Vps2 RH72336p in Drosophila melanogaster

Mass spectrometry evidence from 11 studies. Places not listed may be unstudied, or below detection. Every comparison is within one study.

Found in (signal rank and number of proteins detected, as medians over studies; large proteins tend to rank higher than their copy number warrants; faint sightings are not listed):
- prepupa: #1200 of 6900 (1 study)
- head: #2000 of 5300 (3 studies, 1300 to 2800)
- testis: #2200 of 5700 (1 study)
- S2R+ cells: #2200 of 4200 (1 study)

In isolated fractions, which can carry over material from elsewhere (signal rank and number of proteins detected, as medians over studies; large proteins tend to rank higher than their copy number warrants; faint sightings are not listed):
- L2-4 cells, final pellet: #540 of 3300 (1 study)
- L2-4 cells, chromatin: #700 of 3400 (1 study)
- L2-4 cells, soluble nuclear extract: #780 of 3800 (1 study)
- S2 cells, lipid droplets: #1100 of 4100 (1 study)

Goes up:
- salm knockdown vs wild type, in indirect flight muscles of adult Drosophila melanogaster: 2.8-fold (n=2)
- POLγ exonuclease-deficient mtDNA mutator vs tamas wild-type control, in whole third instar Drosophila melanogaster larvae: 1.6-fold (n=4)

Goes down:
- P. entomophila infection (16 h) vs uninfected, in dissected guts of adult female Drosophila melanogaster: 1.7-fold (n=5)
- heterozygous atg2 mutation vs mtDNA mutator alone, in whole third instar Drosophila melanogaster larvae: 1.5-fold (n=4)
- heterozygous dilp1 mutation vs mtDNA mutator alone, in whole third instar Drosophila melanogaster larvae: 1.7-fold (n=4)

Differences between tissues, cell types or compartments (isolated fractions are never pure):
- jump muscle vs flight muscle, in Drosophila melanogaster: 1.4-fold higher (n=2)